== Trypanosoma cruzi Serine hydroxymethyltransferase (C4B63_52g157) ==

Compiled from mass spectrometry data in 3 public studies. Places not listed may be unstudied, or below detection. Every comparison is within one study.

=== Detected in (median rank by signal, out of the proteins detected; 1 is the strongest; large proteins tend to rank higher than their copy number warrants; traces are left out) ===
  cultured cells [#270 of 3200 (1 study)]
  cultured cells (Trypanosoma cruzi with Rattus norvegicus) [#1000 of 3100 (1 study)]
  trypomastigotes [#860 of 2300 (1 study)]

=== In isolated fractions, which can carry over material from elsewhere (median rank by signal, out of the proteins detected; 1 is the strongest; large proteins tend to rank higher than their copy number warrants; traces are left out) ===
  cultured cells, soluble fraction [#280 of 2000 (1 study)]

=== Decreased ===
  metacyclic trypomastigotes vs epimastigotes [Trypanosoma cruzi Sylvio X10 metacyclic trypomastigotes purified from culture vs Trypanosoma cruzi Sylvio X10 epimastigotes from axenic culture]: 1.4x (n=4)
  amastigotes vs epimastigotes [Trypanosoma cruzi Sylvio X10 amastigotes purified from infected H9-C2 cardiomyocyte cultures vs Trypanosoma cruzi Sylvio X10 epimastigotes from axenic culture]: 3.5x (n=4)
  cell-derived trypomastigotes vs epimastigotes [Trypanosoma cruzi Sylvio X10 cell culture-derived trypomastigotes from infected H9-C2 cardiomyocyte cultures vs Trypanosoma cruzi Sylvio X10 epimastigotes from axenic culture]: 1.7x (n=4)